== Nuclear pore-enriched fraction of human DLD-1 cells carrying auxin-degradable NXF1 [1-230 of 2769] ==

NXF1 (TAP) is the main receptor that carries bulk mRNA through the nuclear pore, working together with its partner NXT1. Here the endogenous NXF1 gene in DLD-1 colorectal cancer cells carries an auxin-inducible degron on both alleles, and these cells were not given auxin. The fraction was obtained by detergent extraction of the cells followed by Empigen elution, which enriches pore complexes along with lamina and nuclear matrix.

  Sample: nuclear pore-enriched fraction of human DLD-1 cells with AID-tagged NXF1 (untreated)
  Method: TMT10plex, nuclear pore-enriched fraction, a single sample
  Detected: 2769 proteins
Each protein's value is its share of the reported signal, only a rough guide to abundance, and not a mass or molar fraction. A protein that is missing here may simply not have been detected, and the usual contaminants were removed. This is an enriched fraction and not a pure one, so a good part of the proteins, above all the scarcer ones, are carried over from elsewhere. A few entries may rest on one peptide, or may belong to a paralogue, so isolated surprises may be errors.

  PLEC — 3.8%, known location: cytoplasm and cytoskeleton
  LMNA — 3.2%, known location: nucleus and nucleoplasm
  AHNAK — 1.9%, known location: nucleus
  PARP1 — 1.7%, known location: chromosome and nucleus
  SFPQ — 1.7%, known location: nucleus and cytoplasm
  DSP — 1.5%, known location: cell junction and desmosome
  HNRNPA1 — 1.5%, known location: nucleus and cytoplasm
  GAPDH — 1.4%, known location: cytoplasm and cytosol
  NONO — 1.3%, known location: nucleus and nucleolus
  LMNB1 — 1.2%, known location: nucleus
  HNRNPL — 1.2%, known location: nucleus and nucleoplasm
  FLNA — 0.91%, known location: cytoplasm and cell cortex
  LMNB2 — 0.87%, known location: nucleus
  FUS — 0.8%, known location: nucleus
  HNRNPC — 0.8%, known location: nucleus
  HNRNPA2B1 — 0.77%, known location: nucleus and nucleoplasm
  SPTAN1 — 0.7%, known location: cytoplasm and cytoskeleton
  HNRNPU — 0.69%, known location: nucleus and chromosome
  DDX5 — 0.66%, known location: nucleus and nucleolus
  SMCHD1 — 0.64%, known location: chromosome
  TPR — 0.61%, known location: nucleus and nuclear pore complex
  SPTBN1 — 0.59%, known location: cytoplasm and cytoskeleton
  HNRNPA3 — 0.57%, known location: nucleus
  EEF1A1 — 0.51%, known location: cytoplasm and nucleus
  MKI67 — 0.5%, known location: chromosome and nucleus
  RANBP2 — 0.47%, known location: nucleus and nuclear pore complex
  DEK — 0.46%, known location: nucleus
  CORO1C — 0.44%, known location: cell membrane and cell projection
  TOP2A — 0.43%, known location: cytoplasm and nucleus
  NOP56 — 0.43%, known location: nucleus and nucleolus
  DDX17 — 0.42%, known location: nucleus and nucleolus
  LIMA1 — 0.42%, known location: cytoplasm and cell junction
  FLNB — 0.41%, known location: cytoplasm and cell cortex
  DDX21 — 0.4%, known location: nucleus and nucleolus
  RCC2 — 0.4%, known location: nucleus and nucleolus
  HMGB1 — 0.39%, known location: nucleus and chromosome
  SEPTIN9 — 0.39%, known location: cytoplasm and cytoskeleton
  PSPC1 — 0.38%, known location: nucleus and nucleolus
  CHD4 — 0.37%, known location: nucleus and cytoplasm
  HMGB2 — 0.35%, known location: nucleus and chromosome
  SMC3 — 0.35%, known location: nucleus and chromosome
  NOLC1 — 0.35%, known location: nucleus and nucleolus
  SMC1A — 0.35%, known location: nucleus and chromosome
  SYNCRIP — 0.35%, known location: cytoplasm and microsome
  PRPF8 — 0.34%, known location: nucleus
  CTTN — 0.33%, known location: cytoplasm and cytoskeleton
  RBM14 — 0.33%, known location: nucleus and nucleolus
  DNMT1 — 0.32%, known location: nucleus
  MYH9 — 0.32%, known location: cytoplasm and cytoskeleton
  MCM3 — 0.32%, known location: nucleus and chromosome
  ILF3 — 0.32%, known location: nucleus and nucleolus
  ALDOA — 0.31%, known location: cytoplasm and myofibril
  NPM1 — 0.31%, known location: nucleus and nucleolus
  SNRNP200 — 0.29%, known location: nucleus
  RBMX — 0.28%, known location: nucleus
  HNRNPA0 — 0.28%, known location: nucleus
  HNRNPR — 0.27%, known location: nucleus and microsome
  HCFC1 — 0.26%, known location: cytoplasm and nucleus
  DSG2 — 0.25%, known location: cell membrane and cell junction
  TCOF1 — 0.25%, known location: nucleus and nucleolus
  PPL — 0.24%, known location: cell junction and desmosome
  PSIP1 — 0.24%, known location: nucleus
  THOC2 — 0.24%, known location: nucleus and cytoplasm
  PTBP1 — 0.24%, known location: nucleus
  MAP4 — 0.24%, known location: cytoplasm and cytoskeleton
  PPIB — 0.24%, known location: virion and endoplasmic reticulum
  MISP — 0.23%, known location: cell junction and focal adhesion
  KHDRBS1 — 0.23%, known location: nucleus and cytoplasm
  LMO7 — 0.22%
  SUPT16H — 0.22%, known location: nucleus and chromosome
  TJP1 — 0.22%, known location: cell membrane and cell junction
  PRDX1 — 0.22%, known location: cytoplasm and melanosome
  EWSR1 — 0.21%, known location: nucleus and cytoplasm
  PKP2 — 0.21%, known location: nucleus and cell junction
  HSPA8 — 0.21%, known location: cytoplasm and melanosome
  PDCD11 — 0.21%, known location: nucleus and nucleolus
  NUP153 — 0.21%, known location: nucleus and nuclear pore complex
  ACIN1 — 0.2%, known location: nucleus and nucleoplasm
  NCL — 0.2%, known location: nucleus and nucleolus
  MYO1B — 0.2%
  SMARCC1 — 0.2%, known location: nucleus and cytoplasm
  MCM2 — 0.2%, known location: nucleus and chromosome
  CGN — 0.19%, known location: cell junction and tight junction
  EZR — 0.19%, known location: apical cell membrane and cell projection
  EPRS1 — 0.19%, known location: cytoplasm and cytosol
  EEF1A2 — 0.19%, known location: endoplasmic reticulum
  MYO1C — 0.18%, known location: cytoplasm and nucleus
  SMARCA5 — 0.18%, known location: nucleus and chromosome
  MCM6 — 0.18%, known location: nucleus and chromosome
  LIG3 — 0.18%, known location: mitochondrion and nucleus
  MCM4 — 0.18%, known location: nucleus and chromosome
  ARID1A — 0.18%, known location: nucleus
  NUMA1 — 0.18%, known location: nucleus and nucleoplasm
  DHX15 — 0.18%, known location: nucleus and nucleolus
  SAFB — 0.17%, known location: nucleus
  MCM5 — 0.17%, known location: nucleus and chromosome
  SNRNP70 — 0.17%, known location: nucleus and nucleoplasm
  TOP1 — 0.17%, known location: nucleus and nucleolus
  RALY — 0.17%, known location: nucleus
  PDS5B — 0.17%, known location: nucleus
  TUBB — 0.16%, known location: cytoplasm and cytoskeleton
  FBL — 0.16%, known location: nucleus and nucleolus
  UBTF — 0.16%, known location: nucleus and nucleolus
  SEPTIN7 — 0.16%, known location: cytoplasm and chromosome
  MACF1 — 0.16%, known location: cytoplasm and cytoskeleton
  SUB1 — 0.16%, known location: nucleus
  BAZ1A — 0.16%, known location: nucleus
  DYNC1H1 — 0.16%, known location: cytoplasm and cytoskeleton
  RAE1 — 0.16%, known location: cytoplasm and nucleus
  PRPF40A — 0.15%, known location: nucleus
  SSRP1 — 0.15%, known location: nucleus and nucleolus
  HNRNPK — 0.15%, known location: cytoplasm and nucleus
  SRSF3 — 0.15%, known location: nucleus and cytoplasm
  HSPA5 — 0.15%, known location: endoplasmic reticulum and melanosome
  CAPZB — 0.15%, known location: cytoplasm and cytoskeleton
  RIF1 — 0.15%, known location: nucleus and chromosome
  CNN3 — 0.15%
  TOP2B — 0.15%, known location: nucleus and nucleolus
  THRAP3 — 0.15%, known location: nucleus and nucleoplasm
  LAD1 — 0.15%, known location: secreted and extracellular space
  RBM25 — 0.14%, known location: nucleus and cytoplasm
  RECQL — 0.14%, known location: nucleus
  JUP — 0.14%, known location: cell junction and adherens junction
  MCM7 — 0.14%, known location: nucleus and chromosome
  MPRIP — 0.14%, known location: cytoplasm and cytoskeleton
  ABCF1 — 0.14%, known location: cytoplasm and nucleus
  DHX9 — 0.14%, known location: nucleus and nucleoplasm
  SUPT6H — 0.14%, known location: nucleus
  RAD50 — 0.14%, known location: nucleus and chromosome
  WDR3 — 0.14%, known location: nucleus and nucleolus
  TCERG1 — 0.14%, known location: nucleus
  MTHFD1 — 0.14%, known location: cytoplasm
  MTA2 — 0.14%, known location: nucleus
  NUP214 — 0.14%, known location: nucleus and nuclear pore complex
  NUP133 — 0.14%, known location: nucleus and nuclear pore complex
  LUZP1 — 0.14%, known location: cytoplasm and cytoskeleton
  PCNA — 0.14%, known location: nucleus
  CKAP4 — 0.14%, known location: endoplasmic reticulum and cell membrane
  UACA — 0.14%, known location: nucleus and cytoplasm
  TRIM28 — 0.13%, known location: nucleus
  CORO1A — 0.13%, known location: cytoplasm and cytoskeleton
  KTN1 — 0.13%, known location: endoplasmic reticulum
  YLPM1 — 0.13%, known location: nucleus
  RRBP1 — 0.13%, known location: endoplasmic reticulum
  NOP58 — 0.13%, known location: nucleus and nucleolus
  ACTR2 — 0.13%, known location: cytoplasm and cytoskeleton
  MDH2 — 0.13%, known location: mitochondrion
  POLR1A — 0.13%, known location: nucleus and nucleolus
  NUP98 — 0.13%, known location: nucleus and nuclear pore complex
  CD2AP — 0.13%, known location: cytoplasm and cytoskeleton
  TBL3 — 0.12%, known location: nucleus and nucleolus
  EFTUD2 — 0.12%, known location: nucleus
  HNRNPAB — 0.12%, known location: nucleus and cytoplasm
  NUP93 — 0.12%, known location: nucleus and nuclear pore complex
  SF3B1 — 0.12%, known location: nucleus
  SF3B3 — 0.12%, known location: nucleus
  PWP2 — 0.12%, known location: nucleus and nucleolus
  BAIAP2 — 0.12%, known location: cytoplasm and membrane
  WDR36 — 0.12%
  NUP205 — 0.12%, known location: nucleus and nuclear pore complex
  DDX3X — 0.12%, known location: cell membrane and nucleus
  KIF4A — 0.12%, known location: nucleus and cytoplasm
  ALDH18A1 — 0.12%, known location: mitochondrion
  ADNP — 0.12%, known location: nucleus and chromosome
  BAIAP2L1 — 0.12%, known location: cytoplasm and cytoskeleton
  PBRM1 — 0.12%, known location: nucleus
  ARPC1B — 0.11%, known location: cytoplasm and cytoskeleton
  TAF15 — 0.11%, known location: nucleus and cytoplasm
  NOP2 — 0.11%, known location: nucleus and nucleolus
  CEBPZ — 0.11%, known location: nucleus
  ILF2 — 0.11%, known location: nucleus and nucleolus
  CORO1B — 0.11%, known location: cytoplasm and cytoskeleton
  RFC1 — 0.11%, known location: nucleus
  SMARCA4 — 0.11%, known location: nucleus
  SIPA1L1 — 0.11%, known location: cytoplasm and cytoskeleton
  ZNF638 — 0.11%, known location: nucleus
  MYO1D — 0.11%, known location: cytoplasm and perikaryon
  CHAMP1 — 0.11%, known location: nucleus and chromosome
  BUB3 — 0.11%, known location: nucleus and chromosome
  DDX23 — 0.11%, known location: nucleus and chromosome
  HSD17B4 — 0.11%, known location: peroxisome
  SVIL — 0.11%, known location: cell membrane and cytoplasm
  CENPF — 0.11%, known location: cytoplasm and perinuclear region
  NUP188 — 0.11%, known location: nucleus and nuclear pore complex
  DNM2 — 0.11%, known location: cytoplasm and cytoskeleton
  HEATR1 — 0.1%, known location: nucleus and nucleolus
  CBX5 — 0.1%, known location: nucleus and chromosome
  RUVBL1 — 0.1%, known location: nucleus and nucleoplasm
  EIF2A — 0.1%
  CRYBG1 — 0.1%
  PRPF19 — 0.1%, known location: nucleus and nucleoplasm
  CPSF1 — 0.1%, known location: nucleus and nucleoplasm
  PRKDC — 0.1%, known location: nucleus and nucleolus
  RBBP6 — 0.1%, known location: nucleus and nucleolus
  NUP160 — 0.1%, known location: nucleus and nuclear pore complex
  RRP9 — 0.1%, known location: nucleus and nucleolus
  MTREX — 0.099%, known location: nucleus and nucleoplasm
  TASOR — 0.099%, known location: nucleus and chromosome
  ACTL6A — 0.099%, known location: nucleus
  VRK1 — 0.098%, known location: nucleus and cytoplasm
  ZC3H11A — 0.098%, known location: nucleus
  ZFR — 0.097%, known location: nucleus and cytoplasm
  PHLDB2 — 0.097%, known location: cytoplasm and cell cortex
  DDX46 — 0.096%, known location: nucleus and cajal body
  NUP155 — 0.096%, known location: nucleus and nuclear pore complex
  THOC1 — 0.096%, known location: nucleus and nucleoplasm
  HNRNPD — 0.095%, known location: nucleus and cytoplasm
  DIDO1 — 0.094%, known location: cytoplasm and nucleus
  TJP2 — 0.093%, known location: cell junction and adherens junction
  SAFB2 — 0.093%, known location: cytoplasm and nucleus
  PUF60 — 0.092%, known location: nucleus
  SF3B2 — 0.092%, known location: nucleus
  SRRM1 — 0.092%, known location: nucleus
  KDM1A — 0.091%, known location: nucleus and chromosome
  GTF3C1 — 0.091%, known location: nucleus
  NUP54 — 0.089%, known location: nucleus and nuclear pore complex
  MYH10 — 0.088%, known location: cell projection and lamellipodium
  SIN3A — 0.088%, known location: nucleus and nucleolus
  PHF3 — 0.088%
  SRBD1 — 0.088%
  SMC5 — 0.088%, known location: nucleus and chromosome
  SEPTIN11 — 0.087%, known location: cytoplasm and cytoskeleton
  PNN — 0.087%, known location: nucleus and cell junction
  CLIP1 — 0.086%, known location: cytoplasm and cytoskeleton
  PKM — 0.086%, known location: cytoplasm and nucleus
  CLTC — 0.086%, known location: cytoplasmic vesicle membrane and membrane
  EPS8 — 0.086%, known location: cytoplasm and cell cortex
  DDB1 — 0.086%, known location: cytoplasm and nucleus
  SRRM2 — 0.085%, known location: nucleus
  ZMYM2 — 0.085%, known location: nucleus

Plectin, lamin A/C and AHNAK lead the list, and PARP1, SFPQ and hnRNPs are prominent, which fits a crude nuclear envelope and matrix preparation. Proliferation and chromatin proteins such as Ki-67, TOP2A and MCM3 also rank high. TPR and RANBP2 represent the pore.